Saccharomyces cerevisiae AAC3 ADP,ATP carrier protein 3

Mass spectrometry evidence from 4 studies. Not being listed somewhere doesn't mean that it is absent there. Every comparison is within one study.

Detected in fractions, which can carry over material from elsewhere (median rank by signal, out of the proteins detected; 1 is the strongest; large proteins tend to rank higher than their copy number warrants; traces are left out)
  cultured cells, carbonate-washed membranes	no. 760 of 2900 (1 study)

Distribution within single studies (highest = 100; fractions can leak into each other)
  fractions of cultured cells: ER membranes, Rtn1 immunoisolation 100, carbonate-washed membranes 86, crude membranes 40, whole 26

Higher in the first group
  rrp6 deletion vs wild type, both naive, in Saccharomyces cerevisiae BY4741 rrp6 deletion cells vs Saccharomyces cerevisiae BY4741 wild-type cells: 1.6× (n=4)

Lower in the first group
  10 h vs 0 h in sporulation medium, in diploid SK1 budding yeast cells: 1.5× (n=3)
  desiccated and rehydrated soluble fraction vs total lysate, in clarified lysate of Saccharomyces cerevisiae BY4742 cells from log-phase culture: quantified only in total lysate (n=3)

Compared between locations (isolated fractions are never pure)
  Elo3-isolated ER membranes vs whole cell lysate, in Saccharomyces cerevisiae cells expressing Elo3 bait grown in SCD complete medium: 6.2× higher (n=3)
  Rtn1-isolated ER membranes vs whole cell lysate, in Saccharomyces cerevisiae cells expressing Rtn1 bait grown in SCD complete medium: 5.6× higher (n=3)